# 3-Hydroxyhexadecanoic acid

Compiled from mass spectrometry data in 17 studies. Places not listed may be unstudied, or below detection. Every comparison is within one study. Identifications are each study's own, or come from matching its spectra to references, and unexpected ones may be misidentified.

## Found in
* blood serum (Mus musculus)	4 studies
* cecal contents (Mus musculus)	3 studies
* blood serum (Homo sapiens)	2 studies
* blood plasma (Mus musculus)	2 studies
* colon contents (Mus musculus)	2 studies
* feces (Homo sapiens)	1 study
* cecal contents (Mus musculus with Clostridioides difficile)	1 study
* feces (Mus musculus)	1 study
* blood plasma (Mus musculus with Plasmodium chabaudi)	1 study
* cecum (Mus musculus with Escherichia coli)	1 study
* cecum (Mus musculus)	1 study
* heart (Mus musculus)	1 study
* stomach contents (Mus musculus)	1 study
* proximal small intestine contents (Mus musculus)	1 study
* mid small intestine contents (Mus musculus)	1 study
* distal small intestine contents (Mus musculus)	1 study
* hippocampus (Rattus norvegicus)	1 study
* right ventricle (Rattus norvegicus)	1 study

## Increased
* restraint stress (collected 45 min later) vs naive, in caecal contents of adult male conventional C57BL/6J mice: 2.1-fold (n=7)